**Ventricular lipids in female mice heterozygous for a constitutively active PI3K transgene versus non-transgenic**

Ventricles were taken from about 20-week-old female FVB/N mice. One group carries a single copy of a heart-specific, constitutively active class IA PI3K transgene and the other no transgene. Elevated PI3K–Akt signalling enlarges the heart in a dose-dependent way while function is kept. Lipids were measured by targeted LC-MS/MS.

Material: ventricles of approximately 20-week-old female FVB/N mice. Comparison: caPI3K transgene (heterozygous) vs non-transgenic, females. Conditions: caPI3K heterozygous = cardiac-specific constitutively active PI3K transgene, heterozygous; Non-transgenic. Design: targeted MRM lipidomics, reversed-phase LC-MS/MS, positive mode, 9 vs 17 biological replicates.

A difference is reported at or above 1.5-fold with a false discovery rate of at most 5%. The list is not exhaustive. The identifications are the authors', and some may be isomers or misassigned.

Of 621 compounds tested, 3 were higher and 14 lower in “caPI3K heterozygous” than in “Non-transgenic”.

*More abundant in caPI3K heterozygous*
{"Compound": "PC P-16:0/18:1", "Factor": "1.8x", "Same direction in": "9/9"}
{"Compound": "PC P-18:1/18:1", "Factor": "1.7x", "Same direction in": "9/9"}
{"Compound": "PE O-18:1/18:2", "Factor": "1.5x", "Same direction in": "8/9"}

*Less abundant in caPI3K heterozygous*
{"Compound": "Hex2Cer 18:2;O2/24:1", "Factor": "2.5x", "Same direction in": "9/9"}
{"Compound": "CAR 18:0;OH", "Factor": "2.5x", "Same direction in": "9/9"}
{"Compound": "CAR 16:0;OH", "Factor": "2.2x", "Same direction in": "8/9"}
{"Compound": "CAR 18:0", "Factor": "2.1x", "Same direction in": "8/9"}
{"Compound": "CE 20:5", "Factor": "2.1x", "Same direction in": "9/9"}
{"Compound": "CAR 16:0", "Factor": "1.9x", "Same direction in": "9/9"}
{"Compound": "PC O-44:7", "Factor": "1.8x", "Same direction in": "9/9"}
{"Compound": "GM3 18:1;O2/22:0", "Factor": "1.7x", "Same direction in": "9/9"}
{"Compound": "PC O-46:7", "Factor": "1.7x", "Same direction in": "9/9"}
{"Compound": "Cer 18:1;O/22:0", "Factor": "1.6x", "Same direction in": "8/9"}
{"Compound": "LPC 20:5", "Factor": "1.6x", "Same direction in": "9/9"}
{"Compound": "SM 16:1;O2/19:0", "Factor": "1.6x", "Same direction in": "9/9"}
{"Compound": "PC O-42:7", "Factor": "1.6x", "Same direction in": "9/9"}
{"Compound": "GM3 18:1;O2/18:0", "Factor": "1.5x", "Same direction in": "8/9"}

Two plasmalogen phosphatidylcholines, PC P-16:0/18:1 and PC P-18:1/18:1, increase, as does the ether phosphatidylethanolamine PE O-18:1/18:2. The decreases include long-chain acylcarnitines, both hydroxylated and not, and two GM3 ganglioside species.